Title: nqrC (Na(+)-translocating NADH-quinone reductase subunit C), Vibrio cholerae

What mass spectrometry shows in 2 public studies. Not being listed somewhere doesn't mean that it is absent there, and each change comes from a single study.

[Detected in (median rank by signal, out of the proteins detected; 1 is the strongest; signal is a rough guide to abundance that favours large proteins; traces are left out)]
- cultured cells [rank 150 of 2200 (1 study)]

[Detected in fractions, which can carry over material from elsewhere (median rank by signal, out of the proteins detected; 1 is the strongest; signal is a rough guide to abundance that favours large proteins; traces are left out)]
- cultured cells, membranes [rank 97 of 1700 (1 study)]

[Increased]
- Vibrio cholerae cells | luxO and hapR double knockout vs luxO knockout | 1.4× (n=4)

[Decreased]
- Vibrio cholerae cells | luxO knockout vs wild type | 1.5× (n=4)